## Macaca mulatta GLG1, Golgi apparatus protein 1

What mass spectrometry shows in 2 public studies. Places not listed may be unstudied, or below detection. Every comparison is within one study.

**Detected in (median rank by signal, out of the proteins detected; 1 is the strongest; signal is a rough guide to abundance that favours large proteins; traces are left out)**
* seminal plasma  rank 200 of 1600 (1 study)
* pituitary gland  rank 580 of 7200 (1 study)
* stomach  rank 840 of 6600 (1 study)
* heart  rank 600 of 3300 (1 study)
* duodenum  rank 1200 of 5900 (1 study)
* pancreas  rank 1400 of 5300 (1 study)
* aortic arch  rank 1400 of 4800 (1 study)
* ovary  rank 1500 of 4400 (1 study)
* adrenal gland  rank 2000 of 7100 (1 study)
* kidney  rank 1800 of 5900 (1 study)
* ileocecum  rank 1800 of 5300 (1 study)
* thyroid gland  rank 1900 of 5000 (1 study)
* cecum  rank 2400 of 6500 (1 study)
* hypothalamus  rank 2400 of 6100 (1 study)
* fallopian tube  rank 2600 of 6400 (1 study)
* thymus  rank 2700 of 6800 (1 study)
* femoral artery  rank 2200 of 3500 (1 study)
* liver  rank 2700 of 4900 (1 study)
* uterus  rank 2700 of 4800 (1 study)
* spleen  rank 3400 of 6400 (1 study)
* frontal pole  rank 3400 of 6000 (1 study)
* hippocampus  rank 3400 of 5800 (1 study)
* carotid artery  rank 3000 of 4500 (1 study)
* skin of back  rank 3400 of 5300 (1 study)
* lung  rank 3800 of 6200 (1 study)
* supramarginal gyrus  rank 3800 of 6200 (1 study)